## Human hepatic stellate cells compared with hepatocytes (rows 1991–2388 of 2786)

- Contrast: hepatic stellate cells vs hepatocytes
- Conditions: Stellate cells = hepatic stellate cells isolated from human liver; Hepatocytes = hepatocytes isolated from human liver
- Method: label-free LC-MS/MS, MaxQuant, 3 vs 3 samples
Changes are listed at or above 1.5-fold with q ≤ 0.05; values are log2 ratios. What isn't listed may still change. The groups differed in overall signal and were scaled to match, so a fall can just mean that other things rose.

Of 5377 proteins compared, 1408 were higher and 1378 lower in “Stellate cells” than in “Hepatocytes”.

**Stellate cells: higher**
Signal peptide peptidase-like 2A (SPPL2A): +2.1; Ubiquitin conjugation factor E4 B (UBE4B): +2.1; Rap1 GTPase-GDP dissociation stimulator 1 (RAP1GDS1): +2.1; Forkhead box protein K1 (FOXK1): +2.1; Calcyclin-binding protein (CACYBP): +2.0; Protein phosphatase 1G (PPM1G): +2.0; 14-3-3 protein theta (YWHAQ): +2.0; Septin-9 (SEPTIN9): +2.0; YLP motif-containing protein 1 (YLPM1): +2.0; Pre-mRNA-splicing factor 38B (PRPF38B): +2.0; Autophagy-related protein 9A (ATG9A): +2.0; ATP-dependent RNA helicase DDX24 (DDX24): +2.0; Protein GPR108 (GPR108): +2.0; Tubulin gamma-1 chain (TUBG1/TUBG2): +2.0; Solute carrier family 35 member F6 (SLC35F6): +2.0; Protein IWS1 homolog (IWS1): +2.0; Protein-serine O-palmitoleoyltransferase porcupine (PORCN): +2.0; Secretory carrier-associated membrane protein 4 (SCAMP4): +2.0; Nucleolar GTP-binding protein 2 (GNL2): +2.0; TBC1 domain family member 4 (TBC1D4): +2.0; Cytoskeleton-associated protein 5 (CKAP5): +2.0; COMM domain-containing protein 7 (COMMD7): +2.0; Histone-arginine methyltransferase CARM1 (CARM1): +2.0; Protein PRRC2B (PRRC2B): +2.0; COP9 signalosome complex subunit 4 (COPS4): +2.0; Phosphatidylinositol 4-kinase type 2-alpha (PI4K2A): +2.0; Tubulin-specific chaperone D (TBCD): +2.0; cAMP-dependent protein kinase type I-alpha regulatory subunit (PRKAR1A): +2.0; Golgin subfamily A member 3 (GOLGA3): +2.0.
Rab GTPase-binding effector protein 2 (RABEP2): +2.0; ATP-binding cassette sub-family E member 1 (ABCE1): +2.0; Sorting nexin-1 (SNX1): +2.0; Mothers against decapentaplegic homolog 2 (SMAD2): +2.0; GTPase-activating protein and VPS9 domain-containing protein 1 (GAPVD1): +2.0; Long-chain-fatty-acid--CoA ligase 4 (ACSL4): +2.0; E3 ubiquitin-protein ligase CHIP (STUB1): +2.0; E3 ubiquitin-protein ligase MYCBP2 (MYCBP2): +2.0; General transcription and DNA repair factor IIH helicase/translocase subunit XPB (ERCC3): +2.0; E3 ubiquitin-protein ligase listerin (LTN1): +2.0; Signal transducer and activator of transcription 1-alpha/beta (STAT1): +2.0; Translationally-controlled tumor protein (TPT1): +2.0; Nuclear envelope pore membrane protein POM 121 (POM121): +2.0; Epidermal growth factor receptor substrate 15-like 1 (EPS15L1): +2.0; Beta-2-syntrophin (SNTB2): +2.0; BTB/POZ domain-containing protein 1 (BTBD1): +2.0; SUMO-activating enzyme subunit 2 (UBA2): +2.0; p21-activated protein kinase-interacting protein 1 (PAK1IP1): +2.0; Ras-related protein Rab-31 (RAB31): +2.0; Annexin A11 (ANXA11): +2.0; Replication factor C subunit 4 (RFC4): +2.0; Maspardin (SPG21): +1.9; General transcription factor IIH subunit 4 (GTF2H4): +1.9; Tyrosine-protein phosphatase non-receptor type 1 (PTPN1): +1.9; Plexin-B2 (PLXNB2): +1.9; KN motif and ankyrin repeat domain-containing protein 2 (KANK2): +1.9; Deoxycytidylate deaminase (DCTD): +1.9; GPI-anchor transamidase component PIGT (PIGT): +1.9; Adenosine 3'-phospho 5'-phosphosulfate transporter 1 (SLC35B2): +1.9.
MAP kinase-activated protein kinase 2 (MAPKAPK2): +1.9; Calpain small subunit 1 (CAPNS1): +1.9; E3 ubiquitin-protein transferase MAEA (MAEA): +1.9; Ganglioside-induced differentiation-associated protein 2 (GDAP2): +1.9; Serine/threonine-protein kinase TBK1 (TBK1): +1.9; Tether containing UBX domain for GLUT4 (ASPSCR1): +1.9; Glycoprotein-N-acetylgalactosamine 3-beta-galactosyltransferase 1 (C1GALT1): +1.9; Hepatocyte growth factor-regulated tyrosine kinase substrate (HGS): +1.9; Actin, aortic smooth muscle (ACTA2): +1.9; Protein spinster homolog 1 (SPNS1): +1.9; Ras-associated and pleckstrin homology domains-containing protein 1 (RAPH1): +1.9; Superkiller complex protein 2 (SKIC2): +1.9; Nucleolysin TIAR (TIAL1): +1.9; Protein FAM114A2 (FAM114A2): +1.9; Inosine-5'-monophosphate dehydrogenase 2 (IMPDH2): +1.9; V-type proton ATPase 16 kDa proteolipid subunit c (ATP6V0C): +1.9; Guanine nucleotide-binding protein subunit alpha-11 (GNA11): +1.9; tRNA (guanine(26)-N(2))-dimethyltransferase (TRMT1): +1.9; G-rich sequence factor 1 (GRSF1): +1.9; Tensin-1 (TNS1): +1.9; H/ACA ribonucleoprotein complex subunit 2 (NHP2): +1.9; Set1/Ash2 histone methyltransferase complex subunit ASH2 (ASH2L): +1.9; Glycolipid transfer protein (GLTP): +1.9; ARF GTPase-activating protein GIT2 (GIT2): +1.9; Guanine nucleotide-binding protein G(i) subunit alpha-3 (GNAI3): +1.9; E3 ubiquitin-protein ligase HERC2 (HERC2): +1.9; Myosin light polypeptide 6 (MYL6): +1.9; Translocator protein (TSPO): +1.9; ATPase family gene 2 protein homolog A (AFG2A): +1.9.
Focadhesin (FOCAD): +1.9; Lysosome-associated membrane glycoprotein 1 (LAMP1): +1.8; UBX domain-containing protein 1 (UBXN1): +1.8; Rho-related GTP-binding protein RhoG (RHOG): +1.8; Natural resistance-associated macrophage protein 2 (SLC11A2): +1.8; Tropomyosin alpha-3 chain (TPM3): +1.8; DDB1- and CUL4-associated factor 6 (DCAF6): +1.8; H(+)/Cl(-) exchange transporter 7 (CLCN7): +1.8; Microtubule-associated protein 1S (MAP1S): +1.8; Twinfilin-1 (TWF1): +1.8; DnaJ homolog subfamily C member 13 (DNAJC13): +1.8; Testis-expressed protein 10 (TEX10): +1.8; Constitutive coactivator of peroxisome proliferator-activated receptor gamma (FAM120B): +1.8; Exportin-1 (XPO1): +1.8; Ubiquitin carboxyl-terminal hydrolase 15 (USP15): +1.8; Disheveled-associated activator of morphogenesis 1 (DAAM1): +1.8; Transmembrane protein 87A (TMEM87A): +1.8; Probable ribosome biogenesis protein RLP24 (RSL24D1): +1.8; Dynamin-1-like protein (DNM1L): +1.8; COP9 signalosome complex subunit 7a (COPS7A): +1.8; Rho guanine nucleotide exchange factor 7 (ARHGEF7): +1.8; Adaptin ear-binding coat-associated protein 2 (NECAP2): +1.8; Puromycin-sensitive aminopeptidase (NPEPPS): +1.8; Ribonuclease P protein subunit p30 (RPP30): +1.8; Chitobiosyldiphosphodolichol beta-mannosyltransferase (ALG1): +1.8; CBP80/20-dependent translation initiation factor (CTIF): +1.8; Sorting nexin-2 (SNX2): +1.8; GPI-anchor transamidase component GPAA1 (GPAA1): +1.8; Heterogeneous nuclear ribonucleoprotein L-like (HNRNPLL): +1.8.
Transportin-2 (TNPO2): +1.8; tRNA N6-adenosine threonylcarbamoyltransferase (OSGEP): +1.8; AMP deaminase 2 (AMPD2): +1.8; Serine/threonine-protein phosphatase 2A 56 kDa regulatory subunit epsilon isoform (PPP2R5E): +1.8; Cadherin-2 (CDH2): +1.8; Inosine triphosphate pyrophosphatase (ITPA): +1.8; 26S proteasome non-ATPase regulatory subunit 4 (PSMD4): +1.8; U3 small nucleolar RNA-associated protein 4 homolog (UTP4): +1.8; COMM domain-containing protein 8 (COMMD8): +1.8; Synaptosomal-associated protein 23 (SNAP23): +1.8; Trafficking protein particle complex subunit 8 (TRAPPC8): +1.8; PITH domain-containing protein 1 (PITHD1): +1.7; Guanine nucleotide-binding protein G(q) subunit alpha (GNAQ): +1.7; SWI/SNF-related matrix-associated actin-dependent regulator of chromatin subfamily A member 5 (SMARCA5): +1.7; Microtubule actin crosslinking factor 1 (MACF1): +1.7; Tubulin beta chain (TUBB): +1.7; GDP-fucose protein O-fucosyltransferase 2 (POFUT2): +1.7; TBC1 domain family member 10A (TBC1D10A): +1.7; Protein XRP2 (RP2): +1.7; Lamin-B2 (LMNB2): +1.7; Dynactin subunit 3 (DCTN3): +1.7; Utrophin (UTRN): +1.7; Serine/threonine-protein phosphatase 2A catalytic subunit beta isoform (PPP2CB): +1.7; WD repeat-containing protein 18 (WDR18): +1.7; Actin-related protein 2/3 complex subunit 5 (ARPC5): +1.7; mRNA decay activator protein ZFP36L1 (ZFP36L1): +1.6; Actin-related protein 2/3 complex subunit 3 (ARPC3): +1.6; Cullin-4B (CUL4B): +1.6; ATPase family gene 2 protein homolog B (AFG2B): +1.6.
Cyclin-D1-binding protein 1 (CCNDBP1): +1.6; Endoplasmic reticulum transmembrane helix translocase (ATP13A1): +1.6; Lysosome-associated membrane glycoprotein 2 (LAMP2): +1.6; Heat shock 70 kDa protein 4 (HSPA4): +1.6; Cytoplasmic dynein 1 intermediate chain 2 (DYNC1I2): +1.6; Nurim (NRM): +1.6; EH domain-containing protein 4 (EHD4): +1.6; Cullin-5 (CUL5): +1.6; Lupus La protein (SSB): +1.6; Serine-threonine kinase receptor-associated protein (STRAP): +1.6; Parafibromin (CDC73): +1.6; Twinfilin-2 (TWF2): +1.6; Serine/threonine-protein phosphatase PP1-beta catalytic subunit (PPP1CB): +1.6; Protein FAM3C (FAM3C): +1.6; Centromere/kinetochore protein zw10 homolog (ZW10): +1.6; GTP-binding protein 4 (GTPBP4): +1.6; Prefoldin subunit 6 (PFDN6): +1.6; Protein flightless-1 homolog (FLII): +1.6; Ribonucleoside-diphosphate reductase subunit M2 B (RRM2B): +1.6; Synapse-associated protein 1 (SYAP1): +1.6; DnaJ homolog subfamily C member 8 (DNAJC8): +1.6; Dynactin subunit 2 (DCTN2): +1.6; Ubiquitin-like modifier-activating enzyme 7 (UBA7): +1.6; Stress-induced-phosphoprotein 1 (STIP1): +1.6; Dipeptidyl peptidase 4 (DPP4): +1.6; CD99 antigen (CD99): +1.5; BRISC and BRCA1-A complex member 2 (BABAM2): +1.5; Serine/threonine-protein kinase MRCK beta (CDC42BPB): +1.5; COP9 signalosome complex subunit 2 (COPS2): +1.5.
Septin-10 (SEPTIN10): +1.5; LEM domain-containing protein 2 (LEMD2): +1.5; Barrier-to-autointegration factor (BANF1): +1.5; FHF complex subunit HOOK interacting protein 2A (FHIP2A): +1.5; DAZ-associated protein 1 (DAZAP1): +1.5; ER lumen protein-retaining receptor 2 (KDELR2): +1.5; RRP12-like protein (RRP12): +1.5; Alpha-centractin (ACTR1A): +1.5; Conserved oligomeric Golgi complex subunit 7 (COG7): +1.5; Phosphatidylinositol-binding clathrin assembly protein (PICALM): +1.5; Actin-related protein 3 (ACTR3): +1.5; Ras GTPase-activating protein-binding protein 2 (G3BP2): +1.5; Coronin-1B (CORO1B): +1.5; Actin-related protein 2 (ACTR2): +1.5; Histone H1.5 (H1-5): +1.5; Nucleolar RNA helicase 2 (DDX21): +1.5; Cullin-3 (CUL3): +1.5; Delta-1-pyrroline-5-carboxylate synthase (ALDH18A1): +1.5; WASH complex subunit 4 (WASHC4): +1.5; PRA1 family protein 3 (ARL6IP5): +1.4; SWI/SNF-related matrix-associated actin-dependent regulator of chromatin subfamily A member 4 (SMARCA4): +1.4; N-acetylglucosamine-1-phosphodiester alpha-N-acetylglucosaminidase (NAGPA): +1.4; Src substrate cortactin (CTTN): +1.4; WD repeat-containing protein 43 (WDR43): +1.4; AP-2 complex subunit alpha-1 (AP2A1): +1.4.

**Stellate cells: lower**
tRNA N6-adenosine threonylcarbamoyltransferase, mitochondrial (OSGEPL1): -2.7; Mitochondrial inner membrane m-AAA protease component paraplegin (SPG7): -2.7; Mitochondrial potassium channel ATP-binding subunit (ABCB8): -2.7; Zinc finger and BTB domain-containing protein 20 (ZBTB20): -2.7; Max-like protein X (MLX): -2.6; ADP-ribosylation factor-like protein 6-interacting protein 4 (ARL6IP4): -2.6; Lysophosphatidic acid phosphatase type 6 (ACP6): -2.6; Cytochrome c oxidase subunit 2 (MT-CO2): -2.6.
Cathepsin Z (CTSZ): -2.6; Prostaglandin reductase 3 (PTGR3): -2.6; Diacylglycerol O-acyltransferase 1 (DGAT1): -2.6; Glyoxalase domain-containing protein 4 (GLOD4): -2.6; Adenylate kinase 2, mitochondrial (AK2): -2.6; Haloacid dehalogenase-like hydrolase domain-containing 5 (HDHD5): -2.6; Ethylmalonyl-CoA decarboxylase (ECHDC1): -2.6; Dual specificity protein phosphatase 23 (DUSP23): -2.6.
Surfeit locus protein 1 (SURF1): -2.6; NADH dehydrogenase [ubiquinone] 1 subunit C2 (NDUFC2/NDUFC2-KCTD14): -2.6; Probable proline--tRNA ligase, mitochondrial (PARS2): -2.6; Bcl-2-related ovarian killer protein (BOK): -2.6; Ras-related protein Rab-33B (RAB33B): -2.6; Heat shock protein 75 kDa, mitochondrial (TRAP1): -2.6; Trimethyllysine dioxygenase, mitochondrial (TMLHE): -2.6; Sideroflexin-4 (SFXN4): -2.6.
Cytosolic non-specific dipeptidase (CNDP2): -2.6; Zinc transporter ZIP11 (SLC39A11): -2.6; NADH dehydrogenase [ubiquinone] 1 alpha subcomplex subunit 5 (NDUFA5): -2.5; 3-hydroxyacyl-CoA dehydrogenase type-2 (HSD17B10): -2.5; Glutaredoxin-related protein 5, mitochondrial (GLRX5): -2.5; Claudin-12 (CLDN12): -2.5; Protein phosphatase 1A (PPM1A): -2.5; Acylphosphatase-2 (ACYP2): -2.5.
Polymerase delta-interacting protein 2 (POLDIP2): -2.5; Mitochondrial glutamate carrier 1 (SLC25A22): -2.5; Retinol dehydrogenase 11 (RDH11): -2.5; NADH dehydrogenase [ubiquinone] 1 beta subcomplex subunit 5, mitochondrial (NDUFB5): -2.5; Translational activator of cytochrome c oxidase 1 (TACO1): -2.5; Thioredoxin-dependent peroxide reductase, mitochondrial (PRDX3): -2.5; NADH dehydrogenase [ubiquinone] iron-sulfur protein 6, mitochondrial (NDUFS6): -2.5; Cytochrome c oxidase assembly factor 3 homolog, mitochondrial (COA3): -2.5.
Secernin-2 (SCRN2): -2.5; Uracil-DNA glycosylase (UNG): -2.5; NADH-ubiquinone oxidoreductase chain 3 (MT-ND3): -2.5; Unconventional myosin-XVIIIa (MYO18A): -2.5; Transmembrane and ubiquitin-like domain-containing protein 1 (TMUB1): -2.5; Small COPII coat GTPase SAR1B (SAR1B): -2.5; Multiple PDZ domain protein (MPDZ): -2.5; Peptidyl-prolyl cis-trans isomerase D (PPID): -2.5.
Galectin-4 (LGALS4): -2.5; Mitochondrial import inner membrane translocase subunit Tim10 B (TIMM10B): -2.5; E3 ubiquitin-protein ligase RNF5 (RNF5): -2.5; Chronophin (PDXP): -2.5; NADH dehydrogenase [ubiquinone] 1 beta subcomplex subunit 6 (NDUFB6): -2.5; Bcl-2-like protein 13 (BCL2L13): -2.5; Mitochondrial chaperone BCS1 (BCS1L): -2.5; NADH dehydrogenase [ubiquinone] 1 beta subcomplex subunit 4 (NDUFB4): -2.5.
Oxaloacetate tautomerase FAHD1, mitochondrial (FAHD1): -2.5; NADH dehydrogenase [ubiquinone] 1 alpha subcomplex subunit 10, mitochondrial (NDUFA10): -2.5; Very-long-chain enoyl-CoA reductase (TECR): -2.5; GTP:AMP phosphotransferase AK3, mitochondrial (AK3): -2.4; NADH dehydrogenase [ubiquinone] 1 beta subcomplex subunit 11, mitochondrial (NDUFB11): -2.4; Nuclear receptor subfamily 2 group F member 6 (NR2F6): -2.4; 2-hydroxyacyl-CoA lyase 2 (ILVBL): -2.4; Phenylalanine--tRNA ligase, mitochondrial (FARS2): -2.4.
Protein FAM162A (FAM162A): -2.4; Protein transport protein Sec24A (SEC24A): -2.4; NADH-ubiquinone oxidoreductase 75 kDa subunit, mitochondrial (NDUFS1): -2.4; DnaJ homolog subfamily C member 11 (DNAJC11): -2.4; NADH dehydrogenase [ubiquinone] iron-sulfur protein 4, mitochondrial (NDUFS4): -2.4; Carnitine O-palmitoyltransferase 1, liver isoform (CPT1A): -2.4; Mitochondrial fission 1 protein (FIS1): -2.4; NADH dehydrogenase [ubiquinone] iron-sulfur protein 3, mitochondrial (NDUFS3): -2.4.
Histone H1.4 (H1-4): -2.4; ATP synthase F(0) complex subunit e, mitochondrial (ATP5ME): -2.4; Acyl-CoA:lysophosphatidylglycerol acyltransferase 1 (LPGAT1): -2.4; NADH dehydrogenase [ubiquinone] 1 alpha subcomplex subunit 11 (NDUFA11): -2.4; GDP-fucose protein O-fucosyltransferase 1 (POFUT1): -2.4; RCC1-like G exchanging factor-like protein (RCC1L): -2.4; Intermembrane lipid transfer protein VPS13A (VPS13A): -2.4; Cytochrome b-c1 complex subunit 9 (UQCR10): -2.4.
Monocarboxylate transporter 8 (SLC16A2): -2.4; 5'-AMP-activated protein kinase subunit gamma-1 (PRKAG1): -2.4; Aflatoxin B1 aldehyde reductase member 2 (AKR7A2): -2.4; Polyisoprenoid diphosphate/phosphate phosphohydrolase PLPP6 (PLPP6): -2.4; Cytochrome P450 20A1 (CYP20A1): -2.4; Guanine nucleotide exchange factor VAV2 (VAV2): -2.3; LETM1 domain-containing protein 1 (LETMD1): -2.3; Serine hydroxymethyltransferase, mitochondrial (SHMT2): -2.3.
Cytochrome c oxidase subunit 6B1 (COX6B1): -2.3; Protein FAM210A (FAM210A): -2.3; Low molecular weight phosphotyrosine protein phosphatase (ACP1): -2.3; Metal cation symporter ZIP14 (SLC39A14): -2.3; ER degradation-enhancing alpha-mannosidase-like protein 1 (EDEM1): -2.3; Signal peptidase complex catalytic subunit SEC11C (SEC11C): -2.3; 10 kDa heat shock protein, mitochondrial (HSPE1-MOB4): -2.3; NADH dehydrogenase [ubiquinone] 1 beta subcomplex subunit 7 (NDUFB7): -2.3.
UPF0669 protein C6orf120 (C6orf120): -2.3; Cytochrome c oxidase subunit 1 (MT-CO1): -2.3; DnaJ homolog subfamily C member 25 (DNAJC25): -2.3; Titin (TTN): -2.3; NADH dehydrogenase (ubiquinone) complex I, assembly factor 6 (NDUFAF6): -2.3; ATP synthase peripheral stalk subunit b, mitochondrial (ATP5PB): -2.3; ADP-sugar pyrophosphatase (NUDT5): -2.3; Na(+)/H(+) exchange regulatory cofactor NHE-RF2 (NHERF2): -2.3.
Fructose-bisphosphate aldolase C (ALDOC): -2.3; Transcription initiation factor TFIID subunit 5 (TAF5): -2.3; Multiple coagulation factor deficiency protein 2 (MCFD2): -2.3; Protoporphyrinogen oxidase (PPOX): -2.3; Mitochondrial 2-oxoglutarate/malate carrier protein (SLC25A11): -2.3; Dimethyladenosine transferase 2, mitochondrial (TFB2M): -2.3; Frataxin, mitochondrial (FXN): -2.3; Neurocalcin-delta (NCALD): -2.3.
Epidermal growth factor receptor kinase substrate 8-like protein 2 (EPS8L2): -2.3; Complex I intermediate-associated protein 30, mitochondrial (NDUFAF1): -2.3; Malonyl-CoA-acyl carrier protein transacylase, mitochondrial (MCAT): -2.3; Alpha-ketoglutarate dehydrogenase component 4 (KGD4): -2.3; ATP-dependent (S)-NAD(P)H-hydrate dehydratase (NAXD): -2.3; Aspartate--tRNA ligase, mitochondrial (DARS2): -2.2; All-trans-retinol 13,14-reductase (RETSAT): -2.2; Peptidyl-prolyl cis-trans isomerase FKBP5 (FKBP5): -2.2.
Lactoylglutathione lyase (GLO1): -2.2; NLR family member X1 (NLRX1): -2.2; Mitochondrial inner membrane m-AAA protease component AFG3L2 (AFG3L2): -2.2; Cytochrome c oxidase subunit 3 (MT-CO3): -2.2; Selenocysteine-specific elongation factor (EEFSEC): -2.2; GATOR2 complex protein MIOS (MIOS): -2.2; Clustered mitochondria protein homolog (CLUH): -2.2; Alpha-mannosidase 2C1 (MAN2C1): -2.2.
Glutathione S-transferase omega-1 (GSTO1): -2.2; NADH dehydrogenase [ubiquinone] 1 alpha subcomplex subunit 9, mitochondrial (NDUFA9): -2.2; NADH dehydrogenase [ubiquinone] 1 beta subcomplex subunit 8, mitochondrial (NDUFB8): -2.2; Transmembrane protein 254 (TMEM254): -2.2; Store-operated calcium entry-associated regulatory factor (SARAF): -2.2; ATP synthase F(1) complex subunit gamma, mitochondrial (ATP5F1C): -2.2; UMP-CMP kinase (CMPK1): -2.2; Rho guanine nucleotide exchange factor 12 (ARHGEF12): -2.2.
LYR motif-containing protein 2 (LYRM2): -2.2; Nucleotide sugar transporter SLC35D2 (SLC35D2): -2.2; Pyruvate dehydrogenase protein X component, mitochondrial (PDHX): -2.2; Phosphatase and actin regulator 4 (PHACTR4): -2.2; Lipopolysaccharide-responsive and beige-like anchor protein (LRBA): -2.2; 10 kDa heat shock protein, mitochondrial (HSPE1): -2.2; All trans-polyprenyl-diphosphate synthase PDSS2 (PDSS2): -2.2; Dihydroorotate dehydrogenase (quinone), mitochondrial (DHODH): -2.2.
NADH-ubiquinone oxidoreductase chain 4 (MT-ND4): -2.2; Carboxypeptidase Q (CPQ): -2.2; Etoposide-induced protein 2.4 homolog (EI24): -2.2; Acyl-protein thioesterase 1 (LYPLA1): -2.2; Autophagy-related protein 2 homolog A (ATG2A): -2.1; S-formylglutathione hydrolase (ESD): -2.1; Alsin (ALS2): -2.1; Mitochondrial import receptor subunit TOM70 (TOMM70): -2.1.
Small integral membrane protein 20 (SMIM20): -2.1; 4-hydroxybenzoate polyprenyltransferase, mitochondrial (COQ2): -2.1; Synaptojanin-2-binding protein (SYNJ2BP): -2.1; Ankyrin repeat domain-containing protein SOWAHC (SOWAHC): -2.1; Lysosomal alpha-glucosidase (GAA): -2.1; Peroxisomal biogenesis factor 19 (PEX19/DCAF8): -2.1; m-AAA protease-interacting protein 1, mitochondrial (MAIP1): -2.1; NADH dehydrogenase [ubiquinone] iron-sulfur protein 2, mitochondrial (NDUFS2): -2.1.
Dual specificity protein phosphatase 3 (DUSP3): -2.1; Plexin-B1 (PLXNB1): -2.1; Monoglyceride lipase (MGLL): -2.1; Dehydrogenase/reductase SDR family member 6 (BDH2): -2.1; Phosphatidate cytidylyltransferase 2 (CDS2): -2.1; Nicotinamide/nicotinic acid mononucleotide adenylyltransferase 1 (NMNAT1): -2.1; Protein diaphanous homolog 1 (DIAPH1): -2.1; GATOR1 complex protein NPRL3 (NPRL3): -2.1.
Adenosylhomocysteinase (AHCY): -2.1; Serine/threonine-protein phosphatase 6 regulatory subunit 2 (PPP6R2): -2.1; Small ribosomal subunit protein bS16m (MRPS16): -2.1; Phosphatidylserine lipase ABHD16A (ABHD16A): -2.1; Golgi pH regulator A (GPR89A/GPR89B): -2.1; Aspartyl aminopeptidase (DNPEP): -2.1; Enoyl-[acyl-carrier-protein] reductase, mitochondrial (MECR): -2.1; NADH dehydrogenase [ubiquinone] 1 beta subcomplex subunit 9 (NDUFB9): -2.1.
Protein ITPRID2 (ITPRID2): -2.1; Malate dehydrogenase, mitochondrial (MDH2): -2.1; NADH dehydrogenase [ubiquinone] 1 beta subcomplex subunit 10 (NDUFB10): -2.1; Sigma non-opioid intracellular receptor 1 (SIGMAR1): -2.1; Malectin (MLEC): -2.1; Plasminogen receptor (KT) (PLGRKT): -2.1; ATP synthase F(0) complex subunit f, mitochondrial (ATP5MF): -2.1; Adipocyte plasma membrane-associated protein (APMAP): -2.1.
Zinc finger protein 638 (ZNF638): -2.1; ATP synthase peripheral stalk subunit OSCP, mitochondrial (ATP5PO): -2.0; Ras-related protein Rap-2c (RAP2C): -2.0; Aconitate hydratase, mitochondrial (ACO2): -2.0; 5'-AMP-activated protein kinase catalytic subunit alpha-1 (PRKAA1): -2.0; Acyl carrier protein, mitochondrial (NDUFAB1): -2.0; NADH dehydrogenase [ubiquinone] iron-sulfur protein 7, mitochondrial (NDUFS7): -2.0; Cholinephosphotransferase 1 (CHPT1): -2.0.
rRNA methyltransferase 2, mitochondrial (MRM2): -2.0; Choline/ethanolaminephosphotransferase 1 (CEPT1): -2.0; NADH dehydrogenase [ubiquinone] 1 alpha subcomplex subunit 7 (NDUFA7): -2.0; Histone H1.2 (H1-2): -2.0; NADH-ubiquinone oxidoreductase chain 2 (MT-ND2): -2.0; Kinesin light chain 4 (KLC4): -2.0; Purine nucleoside phosphorylase (PNP): -2.0.